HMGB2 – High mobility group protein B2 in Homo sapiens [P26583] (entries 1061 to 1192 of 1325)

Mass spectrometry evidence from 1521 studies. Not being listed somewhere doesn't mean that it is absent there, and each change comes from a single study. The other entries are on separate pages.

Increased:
human HEK293 cells | COX6B1 knockout vs wild type | 1.8x (n=3)
human HEK293T cells | chronic heat stress 39 °C for 1 day vs 37 °C, wild type | 1.6x (n=3)
human HEK293T cells | chronic heat stress 39 °C for 1 day vs 37 °C, Hsp90α knockout | 1.7x (n=3)
human hematopoietic stem cells cultured ex vivo | day 11 vs day 7 of culture | 3.1x (n=4)
hepatic progenitor cells (day 9 of differentiation) derived from human embryonic stem cells | HNF4A DNA-binding domain deletion vs wild type, at day 9 | 1.6x (n=4)
immature hepatocytes (day 16 of differentiation) derived from human embryonic stem cells | HNF4A DNA-binding domain deletion vs wild type, at day 16 | 2.6x (n=4)
human imBMEP-A immortalized bone marrow erythroid progenitor cells | day 7 vs day 0 of differentiation | 2.3x (n=8)
H9 human embryonic stem cells differentiating into induced neurons by NGN2 induction | day 1 vs day 0 of neuronal differentiation | 1.4x (n=2)
H9 human embryonic stem cells differentiating into induced neurons by NGN2 induction | day 2 vs day 0 of neuronal differentiation | 1.8x (n=2)
H9 human embryonic stem cells differentiating into induced neurons by NGN2 induction | day 4 vs day 0 of neuronal differentiation | 3.1x (n=2)
H9 human embryonic stem cells differentiating into induced neurons by NGN2 induction | day 6 vs day 0 of neuronal differentiation | 3.3x (n=2); this study has 3 more such comparisons
human induced pluripotent stem cells 201B7 vs human dermal fibroblasts HDF1388 in culture | iPSC 201B7 vs parental dermal fibroblasts | 6x (n=3)
infrarenal abdominal aorta tissue from human adults | aneurysm tissue without thrombus vs control aorta | 3.2x (n=5)
small extracellular vesicles from the supernatant of human iPSC-derived astrocytes | JC polyomavirus infection (day 14) vs mock infection | 2.2x (n=4)
small extracellular vesicles from the supernatant of human iPSC-derived astrocytes | JC polyomavirus infection (day 21) vs mock infection | 3.2x (n=4)
small extracellular vesicles from the supernatant of human iPSC-derived astrocytes | JC polyomavirus infection (day 28) vs mock infection | 3.1x (n=4)
human KOLF2.1J iPSCs differentiated into neurons in culture | day 3 of neuronal differentiation vs undifferentiated iPSCs | 2.7x (n=5)
human KOLF2.1J iPSCs differentiated into neurons in culture | day 7 of neuronal differentiation vs undifferentiated iPSCs | 1.7x (n=5)
human NGN3-inducible iPSC-derived neurons (NGN3m line) differentiated in culture | day 1 vs day 0 of doxycycline-induced NGN3 differentiation | 2.9x (n=3)
human NGN3-inducible iPSC-derived neurons (NGN3m line) differentiated in culture | day 3 vs day 0 of doxycycline-induced NGN3 differentiation | 5.2x (n=3)
human K029A melanoma cells | chronic BRAF-inhibitor resistant vs parental, both DMSO-treated | 1.5x (n=3)
immortalized human KM155C25 skeletal muscle satellite cells | differentiation day 1 (24 h) vs proliferating myoblasts (day -1) | 1.4x (n=3)
liver tissue from patients with hepatocellular carcinoma | hepatocellular carcinoma tumor vs adjacent non-tumor tissue | 1.7x (n=124)
formalin-fixed paraffin-embedded liver tissue from patients with hepatocellular carcinoma | lymphocyte-rich hepatocellular carcinoma vs adjacent normal tissue | 2.1x (n=13)
immune cell-depleted cell pellets (tumor, hepatocyte and stromal cells) from liver tissue of patients with hepatocellular carcinoma | hepatocellular carcinoma tumor vs adjacent non-tumorous liver | 2.8x (n=29)
human LM3 hepatocellular carcinoma cells | MALAT1 knockdown vs negative control | 2x (n=3)
early-stage non-small cell lung cancer tumours | large cell neuroendocrine carcinoma vs adenocarcinoma | 1.8x (n=10)
human MCF-7 breast cancer cells FACS-sorted from 3D spheroids | co-culture with neural progenitor cells vs spheroids alone | 2.6x (n=4)
human MCF-7 breast cancer cells | human plasma-like medium vs conventional DMEM, both in 2D culture | 1.5x (n=4)
human MDA-MB-231 triple-negative breast cancer cells | cisplatin-resistant vs cisplatin-sensitive | 1.6x (n=3)
human MDA-MB-231 breast cancer cells | NEDD4 siRNA knockdown vs control siRNA | 1.4x (n=3)
mitochondria isolated from COX4I1-knockout human MOLM-13 leukemia cells | wild-type COX4I1 cDNA vs empty vector | 1.7x (n=3)
human MOLM-14 acute myeloid leukemia cells | 100 nM crenolanib vs DMSO control | 1.5x (n=3)
chromatin-enriched fraction of human H9 naive pluripotent stem cells | DNMT3L knockout vs wild type | 1.6x (n=3)
neural progenitor cells differentiated from human induced pluripotent stem cells vs human induced pluripotent stem cells | neural progenitor cells vs pluripotent stem cells | 2.4x (n=6)
3D neural stem cell spheroids derived from human SBAD2 iPSCs by neural induction vs human SBAD2 induced pluripotent stem cells | day 21 neural stem cells vs day 0 iPSCs | 3.9x (n=5)
human OE33 oesophageal adenocarcinoma cells | radioresistant OE33R vs parental radiosensitive OE33P | 1.6x (n=4)
formalin-fixed paraffin-embedded pancreas tissue from people | pancreatoblastoma vs normal | 2.2x (n=9)
laser-microdissected cells from formalin-fixed prostate tissue of a patient with signet ring cell carcinoma | signet ring carcinoma cells vs non-cancerous epithelial cells | 1.8x (n=3)
primary proximal tubular epithelial cells cultured from human kidney | hypoxia (1% O2, 24 h) vs normoxia (20% O2, 24 h) | 1.8x (n=3)
human induced pluripotent stem cell-derived retinal pigment epithelium monolayers | 48 h after enzymatic dissociation vs undissociated monolayer | 2.6x (n=3)
in vitro differentiated human SGBS adipocytes | 10 µM TBBPA vs DMSO (8 days) | 1.7x (n=4)
skin biopsies of human volunteers | skin incision vs contralateral non-incised skin | 1.5x (n=21)
full-thickness skin biopsies from leg wounds of healthy older adults | 2 days after wounding vs 1 day after wounding | 2x (n=14)
full-thickness skin biopsies from leg wounds of healthy older adults | 7 days after wounding vs 1 day after wounding | 1.7x (n=14)
sonicate fluid from arthroplasty components removed at revision surgery from people | periprosthetic joint infection vs non-infectious arthroplasty failure | 3.6x (n=24)
sputum of adults and adolescents | primary ciliary dyskinesia vs cystic fibrosis before therapy | 6x (n=29)
human pluripotent stem cells differentiating into cerebral organoids | 4 days vs 0 min of differentiation | 1.4x (n=4)
human pluripotent stem cells differentiating into cerebral organoids | 8 days vs 0 min of differentiation | 1.4x (n=4)
postoperative abdominal drain fluid from patients after pancreatic surgery | postoperative leakage vs no leakage, day 3 after surgery | 2x (n=14)
human SW620 colorectal cancer cells | oxaliplatin vs untreated, both with OGT knockdown | 2.7x (n=3)
human SW620 colorectal adenocarcinoma cells vs human SW480 colorectal adenocarcinoma cells | SW620 vs SW480 cells | 1.3x (n=3)
human naive pluripotent stem cells differentiated in 2D culture toward trophectoderm | 2% DMSO vs N2B27 medium without DMSO | 1.9x
human U1 promonocytic cells latently infected with HIV-1 | DON vs untreated | 1.4x (n=3)
human U1 promonocytic cells latently infected with HIV-1 | DON plus prostratin vs untreated | 1.4x (n=3)
culture supernatant of human U937 cells | TNF plus Smac mimetic plus IDN-6556 (7 h) vs untreated | 2.2x (n=4)
tissue-engineered human veins | reconditioning with whole blood vs decellularized | 2.6x (n=15)

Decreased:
human 1BR3-hTERT immortalized fibroblasts | 6 Gy irradiation (48 h) vs untreated, in PBRM1 knockout cells | 1.6x (n=2)
human A375 melanoma cells | auranofin vs untreated control | 1.5x (n=3)
human A549 lung carcinoma cells (lysate) | actinomycin D + nutlin-3a vs untreated | 3.2x (n=3)
human A549 lung adenocarcinoma cells | bleomycin (60 ug/mL, 72 h) vs DMSO control | 1.9x (n=5)
human A549 lung carcinoma cells | 4 Gy ionizing radiation vs unirradiated, both control siRNA | 1.6x (n=3)
aortic valve tissue from human patients | severe calcific aortic stenosis vs non-stenotic controls | 2x (n=9)
human ASC/TERT1 adipose-derived mesenchymal stem cells carrying an empty vector | osteogenic induction for 14 days vs growth medium (day 0), mock control cells | 1.6x (n=3)
primary B cells isolated from human peripheral blood and cultured | EBV infection (2 days) vs uninfected | 1.5x (n=3)
primary B cells isolated from human peripheral blood and cultured | EBV infection (4 days) vs uninfected | 1.9x (n=3)
primary B cells isolated from human peripheral blood and cultured | EBV infection (7 days) vs uninfected | 1.4x (n=3)
primary B cells isolated from human peripheral blood and cultured | EBV infection (14 days) vs uninfected | 1.4x (n=3)
primary B cells isolated from human peripheral blood and cultured | EBV infection (28 days) vs uninfected | 1.4x (n=3)
cortical neurons differentiated from human induced pluripotent stem cells vs neural progenitor cells differentiated from human induced pluripotent stem cells | neurons vs neural progenitor cells | 4.1x (n=6)
10-week cortical organoids differentiated from human induced pluripotent stem cells vs human induced pluripotent stem cells (UCLiOO017-A-1 line) | cortical organoids (BrainPhys medium) vs undifferentiated iPSCs | 6.8x (n=3)
cultured human cells | FBL knockdown vs scrambled control, 96 h | 1.6x (n=3)
cultured human cells | STM METTL3 inhibitor vs DMSO | 1.9x (n=4)
normal human dermal fibroblasts cultured in vitro | conversion into adipocyte-like cells vs non-converted fibroblasts | 3.2x (n=6)
human neocortex-derived neuroepithelial stem cell cultures | 60 days of differentiation vs undifferentiated stem cells | 4.8x (n=3)
human neocortex-derived neuroepithelial stem cell cultures | 90 days of differentiation vs undifferentiated stem cells | 5x (n=3)
human neocortex-derived neuroepithelial stem cell cultures | 120 days of differentiation vs undifferentiated stem cells | 7.7x (n=2)
adipocytes differentiated in culture from stromal vascular fraction cells of human subcutaneous adipose tissue | rosiglitazone vs solvent control | 2.2x (n=7)
pan-cytokeratin-positive keratinocytes laser-microdissected from FFPE skin biopsies of people | toxic epidermal necrolysis vs healthy skin | 1.7x (n=5)
human HCC827 lung adenocarcinoma cells | gefitinib-resistant HCC827/GR vs parental HCC827 | 3.1x (n=3)
human HCCLM3 hepatocellular carcinoma cells | TGFB1 (10 ng/mL, 48 h) vs untreated | 1.6x (n=3)
human Flp-In T-REx HEK293 cells inducibly expressing V5-FLAG-tagged GCase or empty vector | E326K GCase overexpression vs empty vector | 1.3x (n=2)
human Flp-In T-REx HEK293 cells inducibly expressing V5-FLAG-tagged GCase or empty vector | L444P GCase overexpression vs empty vector | 1.5x (n=2)
human HEK293T cells | MG132 vs DMSO in cysteine-free medium | 1.8x (n=4)
lysosomes purified from human HEK293T cells | LYSET knockout vs wild type | 2.2x (n=3)
differentiated human HepaRG hepatocyte-like cells | middle-dose deoxynivalenol vs DMSO vehicle | 1.6x (n=4)
differentiated human HepaRG hepatocyte-like cells | high-dose deoxynivalenol vs DMSO vehicle | 1.6x (n=4)
human induced pluripotent stem cells undergoing hepatogenic differentiation | day 12 of hepatogenic differentiation vs day 0 undifferentiated | 2.4x (n=4)
human induced pluripotent stem cells undergoing hepatogenic differentiation | day 12 of HC3X differentiation vs day 0 undifferentiated | 3.1x (n=4)
human induced pluripotent stem cells undergoing hepatogenic differentiation | day 20 of HC3X differentiation vs day 0 undifferentiated | 4x (n=4)
human HFF-1 foreskin fibroblasts | HCMV infection (48 h) vs mock, in wild-type cells | 1.7x (n=4)
human Hs578T breast cancer cells | CD44 siRNA knockdown vs control | 1.6x (n=3)
human HT-1080 cells | PSTK knockout vs wild type | 1.6x (n=5)
human HT-1080 cells | PSTK knockout vs wild type, both treated with BSO | 1.5x (n=5)
human Huh7 hepatoma cells | MERS-CoV infection (24 h) vs mock | 1.4x (n=3)
secretome (conditioned medium) of human Huh-7 cells | 5 uM alpha-amanitin (24 h) vs DMSO control | 1.5x (n=2)
NP-40-insoluble fraction of human IMR90 lung fibroblasts | replicative senescent vs proliferative | 1.6x (n=4)
NP-40-soluble fraction of human IMR90 lung fibroblasts | replicative senescent vs proliferative | 2.2x (n=4)
NP-40-soluble fraction of human IMR90 lung fibroblasts | replicative senescent vs proliferative, both ATP-supplemented | 2.6x (n=4)
total lysate of human IMR90 lung fibroblasts | replicative senescent vs proliferative | 2.1x (n=4)
proliferative early-passage human IMR90 lung fibroblasts | Inflachromene (5 days) vs untreated | 3.2x (n=3)
proliferative early-passage human IMR90 lung fibroblasts | serum starvation (0.01% FBS, 1 day) vs complete medium | 1.7x (n=3)
human IMR90 lung fibroblasts | replicative senescence vs proliferative cells | 1.6x (n=4)
human IMR90 lung fibroblasts | replicative senescence vs proliferative | 1.6x (n=4)
human IMR90 lung fibroblasts | replicative senescence vs proliferative, both treated with 8 uM Bortezomib for 4 h | 1.6x (n=4)
induced hepatocytes differentiated from human iPSCs in culture vs human induced pluripotent stem cells | induced hepatocytes vs iPSCs, both control | 1.6x (n=5)
day-12 induced neurons derived from human H9 embryonic stem cells | ATG12 knockout vs wild type | 1.8x (n=3)
human iPSC-derived NGN2-induced glial-free excitatory neurons (igNeurons) differentiated from iPSCs | day 15 vs day 9 of differentiation | 1.7x (n=3)
human iPSC-derived NGN2-induced glial-free excitatory neurons (igNeurons) differentiated from iPSCs | day 21 vs day 15 of differentiation | 2.1x (n=3)
human iPSC-derived NGN2-induced glial-free excitatory neurons (igNeurons) differentiated from iPSCs | day 40 neurons vs undifferentiated iPSCs | 9.2x (n=3)
decellularized extracellular matrix deposited by iPSC-derived cardiac fibroblasts | pro-fibrotic conditions (no bFGF, higher seeding density) vs control (bFGF) | 3.9x (n=3)
human iPSC-derived endothelial cells vs human induced pluripotent stem cells | iPSC-derived endothelial cells (day 21) vs undifferentiated iPSCs | 6.2x (n=3)
human induced pluripotent stem cells differentiated into keratinocytes in culture | day 17 of differentiation vs day 0 | 2x (n=5)
human induced pluripotent stem cells differentiated into keratinocytes in culture | passage 0 vs day 17 of differentiation | 1.7x (n=5)
human KOLF2.1J iPSCs differentiated into neurons in culture | day 21 of neuronal differentiation vs undifferentiated iPSCs | 2.2x (n=5)
human KOLF2.1J iPSCs differentiated into neurons in culture | day 28 of neuronal differentiation vs undifferentiated iPSCs | 1.7x (n=5)
human NGN3-inducible iPSC-derived neurons (NGN3m line) differentiated in culture | day 5 vs day 3 of doxycycline-induced NGN3 differentiation | 4.5x (n=3)
human Ff-I01 iPSCs differentiated into hepatocyte-like cells in 2D culture | day 7 of differentiation vs day 0 iPSCs | 1.3x (n=3)
human Ff-I01 iPSCs differentiated into hepatocyte-like cells in 2D culture | day 13 of differentiation vs day 0 iPSCs | 2.5x (n=3)
human Ff-I01 iPSCs differentiated into hepatocyte-like cells in 2D culture | day 17 of differentiation vs day 0 iPSCs | 5.7x (n=2)
human Ff-I01 iPSCs differentiated into hepatocyte-like cells in 2D culture | day 21 of differentiation vs day 0 iPSCs | 7.8x (n=3)
lysosomes isolated by Lyso-IP from human K562 CRISPRi cells (total lysosomal extract) | ATP6V1E1 knockdown vs non-targeting control | 2.4x (n=3)
immortalized human KM155C25 skeletal muscle satellite cells | differentiation day 4 (96 h) vs proliferating myoblasts (day -1) | 1.4x (n=3)
human LNCaP cells grown in charcoal-stripped serum medium | 10 nM R1881 vs ethanol vehicle | 1.8x (n=3)
monocyte-derived myeloid cells from healthy human blood donors vs monocytes from healthy human blood donors | M1 macrophages vs monocytes | 8.2x (n=3)
monocyte-derived myeloid cells from healthy human blood donors vs monocytes from healthy human blood donors | M2 macrophages vs monocytes | 8.5x (n=3)
human MCF10A cells | TGF-β1 (10 days) vs untreated | 2x (n=2)
human MDA-MB-231 breast cancer cells | palbociclib (7 days) vs DMSO, in serum-containing medium | 4.7x (n=2)
human MDA-MB-231 breast cancer cells | palbociclib (7 days) vs DMSO, serum-free medium for the last 24 h | 4.3x (n=3)
serum-free culture medium of human MDA-MB-231 breast cancer cells | palbociclib (7 days) vs DMSO | 2.8x (n=3)
human MDA-MB-231 triple-negative breast cancer cells | radioresistant vs parental (radiosensitive) | 1.8x (n=3)
WHO grade I meningioma tumour tissue from patients | formalin-fixed paraffin-embedded vs fresh frozen preservation | 2.1x (n=8)